Homo sapiens SOX9 – Transcription factor SOX-9

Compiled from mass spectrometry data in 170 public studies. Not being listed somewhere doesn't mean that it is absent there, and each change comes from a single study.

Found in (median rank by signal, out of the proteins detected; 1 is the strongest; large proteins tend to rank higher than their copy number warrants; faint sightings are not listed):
* metastatic pancreatic ductal adenocarcinoma tumor | #660 of 7000 (1 study)
* MelJuSo cells | #690 of 6700 (1 study)
* KM12 cells | #920 of 6700 (1 study)
* KM12L4a cells | #970 of 5600 (1 study)
* KM12C cells | #1200 of 6800 (1 study)
* articular chondrocytes | #1600 of 7200 (1 study)
* KM12SM cells | #1600 of 6700 (1 study)
* differentiated neural progenitor cells | #1500 of 5900 (1 study)
* DAOY cells | #1800 of 7000 (1 study)
* Calu-3 cells (Homo sapiens with Severe acute respiratory syndrome coronavirus 2) | #2200 of 7500 (2 studies, 2000 to 2400)
* SW480 cells | #2300 of 7400 (6 studies, 350 to 3400)
* WM239A cells | #2300 of 7200 (1 study)
* ARPE-19 cells | #2500 of 8300 (1 study)
* colorectal cancer organoids | #2300 of 6300 (2 studies, 1400 to 3200)
* HCT-15 cells | #2200 of 5900 (2 studies, 960 to 3500)
* HepG2 cells | #2600 of 7700 (11 studies, middle half 2300 to 3600)
* glioma stem cells | #2800 of 8500 (2 studies, 2600 to 3000)
* Mast97 cells | #3000 of 8700 (1 study)
* LS174T cells | #2500 of 6000 (1 study)
* GSC456 glioblastoma stem cells | #2700 of 7000 (1 study)
* patient-derived glioblastoma cells | #2100 of 4100 (1 study)
* glioblastoma cells | #2800 of 7200 (1 study)
* neural progenitor cells | #2500 of 5700 (1 study)
* LS180 cells | #3500 of 11000 (1 study)
* U2OS cells | #3100 of 7600 (5 studies, 2400 to 5300)
* A375 cells | #2900 of 6800 (3 studies, 1200 to 6000)
* SW620 cells | #3000 of 6800 (3 studies, 1900 to 3200)
* DLD-1 cells | #2800 of 5600 (6 studies, 2200 to 5600)
* RPE-1 cells | #2600 of 4600 (1 study)
* MIA PaCa-2 cells | #3100 of 6500 (6 studies, 2300 to 4500)
* cancer cell lines | #3100 of 6600 (1 study)
* colon cancer cells | #3000 of 6100 (1 study)
* SNU-C5 cells (Homo sapiens with Escherichia coli) | #3800 of 9100 (1 study)
* Huh7 cells | #3600 of 8200 (5 studies, 2400 to 6900)
* HT-29 cells | #3600 of 8300 (2 studies, 3300 to 4000)
* MDA-MB-231 cells | #3400 of 7300 (6 studies, 2500 to 6100)
* HT-1080 cells | #3800 of 8900 (1 study)
* colon organoids | #3500 of 7500 (1 study)
* SW1463 cells | #3700 of 8600 (1 study)
* SNU-C5 cells | #3700 of 8000 (1 study)
* MDA-MB-468 cells | #3800 of 8800 (2 studies, 3200 to 4500)
* Panc-1 cells | #3400 of 6800 (4 studies, 3300 to 3700)
* NCI-H2030 cells | #3300 of 6200 (1 study)
* Huh7 cells (Homo sapiens with SARS coronavirus) | #3400 of 6500 (1 study)
* HCT116 cells | #3700 of 7400 (11 studies, middle half 3200 to 4300)
* embryoid bodies | #3800 of 7200 (1 study)
* BT-549 cells | #3800 of 7200 (2 studies, 3200 to 4400)
* SNU-387 cells | #3600 of 6300 (2 studies, 2300 to 4900)
* T47D cells | #3800 of 6900 (1 study)
* gastric cancer cell lines | #4000 of 7500 (1 study)
* 143B cells | #3100 of 4500 (1 study)
* midbrain organoids | #3700 of 6300 (1 study)
* double-positive cells | #3500 of 5800 (1 study)
* LGG275 astrocytoma cells | #3400 of 5300 (1 study)
* VL-17A cells | #3700 of 6100 (1 study)
* U251 cells | #3800 of 6600 (2 studies, 3400 to 4200)
* ovarian clear cell carcinoma cells | #3700 of 6100 (1 study)
* Caco-2 cells (Homo sapiens with Severe acute respiratory syndrome coronavirus 2) | #3300 of 4900 (1 study)
* Huh7 cells (Homo sapiens with MERS coronavirus) | #4000 of 6900 (1 study)
* EGI-1 cells | #3700 of 5800 (1 study)
* AGS cells | #3500 of 5300 (3 studies, 3100 to 4900)
* PC-3 cells | #4200 of 7500 (4 studies, 2400 to 5100)
* T24 cells | #3800 of 5700 (1 study)
* enteroids | #4000 of 6300 (1 study)
* MCF7 cells | #4200 of 6900 (1 study)
* KYSE-270 cells | #4600 of 8300 (1 study)
* SK-MEL-2 cells | #4100 of 6600 (1 study)
* iPSC-derived astrocytes (Homo sapiens with JC polyomavirus) | #4500 of 7600 (1 study)
* H1299 cells | #4400 of 7500 (2 studies, 4000 to 4900)
* cerebral organoids | #4200 of 6500 (2 studies, 3900 to 4500)
* IMR-90 cells | #4800 of 8500 (1 study)
* MAST109 cells | #4900 of 8700 (1 study)
* LM2 cells | #4500 of 7400 (1 study)
* BT-20 cells | #4900 of 8100 (1 study)
* GP2d cells | #4300 of 6200 (1 study)
* LS1034 cells | #4800 of 7900 (1 study)
* iPSC-derived retinal pigment epithelium | #4800 of 7600 (1 study)
* breast tumor | #4500 of 6700 (1 study)
* LPS141 cells | #4500 of 6600 (1 study)
* retinal pigment epithelium | #4700 of 7100 (1 study)
* SW1990 cells | #4700 of 7000 (1 study)
* NCI-H1568 cells | #4800 of 7200 (1 study)
* VCaP cells | #4800 of 7100 (1 study)
* HaCaT cells | #5200 of 8400 (1 study)
* medulloblastoma | #4900 of 7200 (1 study)
* HFFF-TERT fibroblasts (Homo sapiens with Human betaherpesvirus 5) | #5100 of 7800 (1 study)
* BLM cells | #5100 of 7700 (1 study)
* skin organoid epidermis | #4900 of 7100 (1 study)
* A549 cells (Homo sapiens with Influenza A virus) | #5500 of 8800 (2 studies, 5200 to 5800)
* SU.86.86 cells | #5400 of 7900 (1 study)
* SK-MEL-147 cells | #5500 of 8000 (1 study)
* prostate cancer cells | #6100 of 9600 (1 study)
* colorectal tumor | #6200 of 10000 (1 study)
* LNCaP cells | #5900 of 8800 (1 study)
* ovarian tumor | #6100 of 8900 (1 study)
* 1321N1 cells | #7100 of 11000 (1 study)
* SK-MEL-28 cells | #7100 of 11000 (1 study)

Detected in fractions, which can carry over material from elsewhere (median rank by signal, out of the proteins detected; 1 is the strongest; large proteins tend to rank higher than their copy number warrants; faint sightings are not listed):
* Huh7 cells, cytoplasm | #1700 of 5700 (1 study)

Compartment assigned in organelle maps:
* nucleus | NCI-H1568 cells, NCI-H1975 cells, NCI-H2009 cells, NCI-H727 cells
* cytosol (UniProt gives nucleus) | U2OS cells

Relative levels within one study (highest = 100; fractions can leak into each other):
* stomach cancer cell lines 100, large intestine cancer cell lines 97, soft tissue cancer cell lines 85, bone cancer cell lines 71, down to haematopoietic and lymphoid cancer cell lines 11
* HCC1954 cells 100, HCC1187 cells 92, HCC70 cells 85, HCC1937 cells 80, down to LCC2 cells 38
* SUM149PT cells 100, HCC1143 cells 96, HCC38 cells 84, BT-20 cells 71, down to MCF7 cells 32
* HCC1599 cells 100, HCC1937 cells 75, MDA-MB-468 cells 62, SUM185PE cells 51, down to MDA-MB-453 cells 30
* HepG2 cells 100, Huh7 cells 90, Hep3B cells 84, SNU-182 cells 57, down to PLC/PRF/5 cells 6
* LPS141 cells 100, BLM cells 17, SK-MEL-147 cells 13, NCI-H1975 cells 13, down to A431 cells 4
* MIA PaCa-2 cells 100, PANC-1 cells 65, SW1990 cells 37, Panc 10.05 cells 27, down to AsPC-1 cells 8
* HepG2 cells 100, Huh7 cells 90, Hep3B cells 84, SNU-182 cells 56, down to PLC/PRF/5 cells 6

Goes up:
* gemcitabine (20 nM, 24 h) vs untreated [human A375 melanoma cells]: 1.9x (n=3)
* influenza A virus infection (18 h) vs mock [human A549 cells]: 2.2x (n=3)
* STBD1 siRNA knockdown vs control siRNA [human clear cell renal cell carcinoma (ccRCC) cell line cells]: 1.6x (n=3)
* cortical organoids (IDMA medium) vs undifferentiated iPSCs [10-week cortical organoids differentiated from human induced pluripotent stem cells vs human induced pluripotent stem cells (UCLiOO017-A-1 line)]: quantified only in IDMA organoid (n=3)
* 14 days of differentiation (PBS) vs undifferentiated [human neural stem cells differentiated in culture for 14 days vs human neural stem cells in culture]: quantified only in PBS (n=3)
* embryoid bodies vs iPSCs [embryoid bodies differentiated from human hi12 iPSCs vs human hi12 induced pluripotent stem cells]: 8.9x (n=3)
* KRAS G12D vs wild-type KRAS expression [human HEK293 Flp-In T-REx cells with tetracycline-induced KRAS-APEX2 fusion]: 1.5x (n=3)
* E326K GCase overexpression vs empty vector [human Flp-In T-REx HEK293 cells inducibly expressing V5-FLAG-tagged GCase or empty vector]: 1.7x (n=2)
* MLN4924 vs DMSO in cysteine-free medium [human HEK293T cells]: 1.7x (n=4)
* 10 h (G2) vs 0 h after release from palbociclib arrest [human hTERT-RPE-1 cells synchronised with palbociclib]: 1.3x (n=2)
* 15 h (M/early G1) vs 0 h after release from palbociclib arrest [human hTERT-RPE-1 cells synchronised with palbociclib]: 1.4x (n=2)
* serum starvation (0.01% FBS, 1 day) vs complete medium [proliferative early-passage human IMR90 lung fibroblasts]: 1.8x (n=3)
* day 10 vs day 0 of neuronal differentiation [H9 human embryonic stem cells differentiating into induced neurons by NGN2 induction]: 1.5x (n=2)
* day 12 vs day 0 of neuronal differentiation [H9 human embryonic stem cells differentiating into induced neurons by NGN2 induction]: 1.9x (n=2)
* LPS and flagellin (3 h) vs untreated [preterm infant-derived intestinal epithelial organoid monolayers]: 1.7x (n=30)
* day 3 of neuronal differentiation vs undifferentiated iPSCs [human KOLF2.1J iPSCs differentiated into neurons in culture]: 2.1x (n=5)
* erdafitinib-resistant vs parental [human JMSU1 bladder cancer cells]: 3x (n=3)
* squamous cell carcinoma vs adenocarcinoma [early-stage non-small cell lung cancer tumours]: 1.6x (n=32)
* large cell neuroendocrine carcinoma vs adenocarcinoma [early-stage non-small cell lung cancer tumours]: 1.7x (n=10)
* co-culture with neural progenitor cells vs spheroids alone [human MCF-7 breast cancer cells FACS-sorted from 3D spheroids]: 1.4x (n=4)
* cisplatin-resistant vs cisplatin-sensitive [human MDA-MB-231 triple-negative breast cancer cells]: 2x (n=3)
* 500 nM brequinar (24 h) vs DMSO [human PaTu-8988T pancreatic cancer cells]: 1.4x (n=3)
* PC3 prostate cancer cells vs benign RWPE-1 cells, both in MEM [human PC3 prostate cancer cells vs human RWPE-1 benign prostate epithelial cells]: 4.7x (n=3)
* differentiation for 10 days vs undifferentiated, wild type [human SH-SY5Y neuroblastoma cells]: 2.3x (n=3)
* 1 nM R1881 for 14 h vs DMSO [human VCaP prostate cancer cells after 2 days in hormone-deprived medium]: 5.9x (n=3)
* 1 nM R1881 for 28 h vs DMSO [human VCaP prostate cancer cells after 2 days in hormone-deprived medium]: 4.8x (n=3)

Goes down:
* 5 nM SIM1-Me (4 h) vs DMSO [human 22Rv1 prostate cancer cells]: 1.7x (n=5)
* vemurafenib (24 h) vs untreated [human A375 melanoma cells]: quantified only in untreated (n=3)
* gefitinib (24 h) vs untreated, both with control siRNA [human A431 epidermoid carcinoma cells]: 1.4x (n=3)
* gefitinib (48 h) vs untreated, both with control siRNA [human A431 epidermoid carcinoma cells]: 1.5x (n=3)
* A. baumannii outer membrane vesicles (100 μg/ml, 3 h) vs PBS [human A549 lung epithelial cells]: 1.8x (n=5)
* SARS-CoV-2 infection (24 h) vs mock [human A549-ACE2 cells]: 2.2x (n=4)
* differentiated cells vs stem cells [differentiated epithelial cells of human colon organoids grown in vitro vs stem cells of human colon organoids grown in vitro]: 2.1x (n=3)
* 5 µM FRB44 vs untreated [patient-derived GNS166 glioma stem cells cultured as adherent neural stem cell cultures]: 1.8x (n=4)
* 50 nM compound 4 (8 h) vs DMSO [human GP2d colon cancer cells]: 1.3x (n=3)
* miR-34a vs negative control siRNA [human HEK293T cells]: 1.4x (n=5)
* MERS-CoV infection (24 h) vs mock [human Huh7 hepatoma cells]: 1.3x (n=3)
* 10 µM DUBTAC A1 (48 h) vs DMSO [human Huh7 cells]: 1.7x (n=3)
* Inflachromene (5 days) vs untreated [proliferative early-passage human IMR90 lung fibroblasts]: 1.7x (n=3)
* DMAG-17 (3 days) vs untreated [proliferative early-passage human IMR90 lung fibroblasts]: quantified only in untreated (n=3)
* passage 0 vs day 17 of differentiation [human induced pluripotent stem cells differentiated into keratinocytes in culture]: quantified only in Day 17 (n=5)
* LNCaP prostate cancer cells vs benign RWPE-1 cells, both in MEM [human LNCaP prostate cancer cells vs human RWPE-1 benign prostate epithelial cells]: quantified only in RWPE-1 MEM (n=3)
* compound T (48 h) vs DMSO [human LNCaP cells]: quantified only in LNCaP DMSO (n=3)
* palbociclib (7 days) vs DMSO, in serum-containing medium [human MDA-MB-231 breast cancer cells]: 3.4x (n=2)
* palbociclib (7 days) vs DMSO, serum-free medium for the last 24 h [human MDA-MB-231 breast cancer cells]: 2.4x (n=3)
* vvDD-IL2 vaccinia virus infection vs mock [human PANC-1 pancreatic carcinoma cells]: 1.4x (n=4)
* day 59 duct-like organoids vs day 13 pancreatic progenitors [pancreatic cells differentiated in vitro from human embryonic stem cell line HUES8]: 2.2x (n=3)
* 5 uM brequinar (24 h) vs DMSO [human PaTu-8902 pancreatic cancer cells]: 1.3x (n=3)
* compound T (48 h) vs DMSO [human PC3 cells]: 6.1x (n=3)
* β-boswellic acid (50 µM, 48 h) vs untreated [human PC-3 prostate cancer cells]: 2.5x (n=3)
* day 3 vs day 0 of neuronal induction, 2D culture [human ReNcell neural stem cells differentiated into neurons]: 1.7x (n=2)
* day 8 vs day 0 of neuronal induction, 2D culture [human ReNcell neural stem cells differentiated into neurons]: 1.5x (n=2)
* day 18 vs day 0 of neuronal induction, 2D culture [human ReNcell neural stem cells differentiated into neurons]: 1.9x (n=2)
* day 3 vs day 0 of neuronal induction, 3D culture [human ReNcell neural stem cells differentiated into neurons]: 1.5x (n=2); this study has 2 more such comparisons
* 12 h after enzymatic dissociation vs undissociated monolayer [human induced pluripotent stem cell-derived retinal pigment epithelium monolayers]: 4.4x (n=3)
* 48 h after enzymatic dissociation vs undissociated monolayer [human induced pluripotent stem cell-derived retinal pigment epithelium monolayers]: 3.5x (n=3)
* 10 µM TBBPA vs DMSO (4 days) [in vitro differentiated human SGBS adipocytes]: 2x (n=4)
* 10 µM TCBPA vs DMSO (8 days) [in vitro differentiated human SGBS adipocytes]: 2.9x (n=4)
* hypoxia vs normoxia, both at pH 6.4 [human SW1222 colorectal cancer cells]: 2x (n=3)
* acidic pH 6.4 vs pH 7.4, both in hypoxia [human SW1222 colorectal cancer cells]: 2x (n=3)
* temozolomide for 3 days vs untreated [human U251 glioblastoma cells under continuous temozolomide treatment]: 2.2x (n=5)
* temozolomide for 6 days vs untreated [human U251 glioblastoma cells under continuous temozolomide treatment]: 2.6x (n=5)
* temozolomide for 10 days vs untreated [human U251 glioblastoma cells under continuous temozolomide treatment]: 1.8x (n=5)
* Bardoxolone vs DMSO [human U2OS cells]: 1.6x (n=4)
* TBXT-inhibiting DARPin D4 vs control DARPin E3_5, both with non-targeting sgRNA [human UM-Chor1 chordoma cells expressing Cas9]: 2.7x (n=3)

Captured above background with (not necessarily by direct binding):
* IQGAP3 promoter region 1 DNA pull-down vs control pull-down [biotinylated DNA pull-downs from nuclear extracts of human glioblastoma stem cells]: 17x (n=2)
* IQGAP3 promoter region 2 DNA pull-down vs control pull-down [biotinylated DNA pull-downs from nuclear extracts of human glioblastoma stem cells]: 12x (n=2)
* MAFG miniTurbo pull-down (DMSO) vs NLS-miniTurbo control [streptavidin pull-downs of biotinylated proteins from human HEK293T cells expressing miniTurbo fusions]: quantified only in MAFG DMSO (n=2)
* IRF9-TurboID vs TurboID-GFP, both with IFN-α2 for 120 min [streptavidin pull-downs of biotinylated proteins from human MRC-5/hTERT lung fibroblasts expressing TurboID fusions]: quantified only in IRF9 120 min (n=3)

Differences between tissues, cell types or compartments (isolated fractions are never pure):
* microsomes vs cell lysate [human HEK293T cells expressing cleavable epitope-tagged SEC61b]: 1.4x lower (n=3)
* HepG2 cells vs PH5CH hepatocytes [Homo sapiens]: 9.5x higher (n=3)
* CD44-negative GLAST-negative oligodendrocyte-like cells vs CD44-positive GLAST-positive astrocyte-like cells [sorted cells of the IDH1-mutant astrocytoma-derived line LGG275 after growth factor withdrawal]: 2x higher (n=3)
* hSYN1::dTomato+ neurons vs SOX2::EGFP+ progenitors at day 40 [Homo sapiens]: 2.7x lower (n=3)
* hSYN1::dTomato+ neurons vs SOX2::EGFP+ progenitors at day 60 [Homo sapiens]: 3.5x lower (n=3)
* hSYN1::dTomato+ neurons vs SOX2::EGFP+ progenitors at day 90 [Homo sapiens]: 3.4x lower (n=3)
* hSYN1::dTomato+ neurons vs SOX2::EGFP+ progenitors at day 120 [Homo sapiens]: 3.7x lower (n=3)

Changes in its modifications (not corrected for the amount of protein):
* S199 phosphorylation (P48436): lapatinib (24 h) vs DMSO [human OE19 oesophageal adenocarcinoma cells]: 13x lower (n=3)
* S223 phosphorylation (P48436): hypoxia and glucose deprivation vs normoxia and glucose-replete [human 5637 bladder cancer cells]: 6.1x higher (n=3)
* S223 phosphorylation (P48436): cisplatin for 24 h vs untreated, V5 control cells [human OVCAR5 ovarian cancer cells]: quantified only in V5 cisplatin 24h (n=4)
* S30 phosphorylation (P48436): 10% serum (10 min) vs untreated [human DLD-1 cells]: 260x higher (n=4)
* S33 phosphorylation (P48436): 10% serum (10 min) vs untreated [human cardiac myocytes (HCM) in culture]: 29x lower (n=4)
* T236 phosphorylation (P48436): hypoxia and glucose deprivation vs normoxia and glucose-replete [human 5637 bladder cancer cells]: 6.1x higher (n=3)
* T236 phosphorylation (P48436): cisplatin for 24 h vs untreated, V5-CT45 cells [human OVCAR5 ovarian cancer cells]: 5.2x higher (n=4)
* T236 phosphorylation (P48436): 10 µM ALGERNON (72 h) vs untreated [human U251 glioblastoma cells]: 2.4x higher (n=4)
* T239 phosphorylation (P48436): 10% serum (10 min) vs untreated [human DLD-1 cells]: 13x higher (n=4)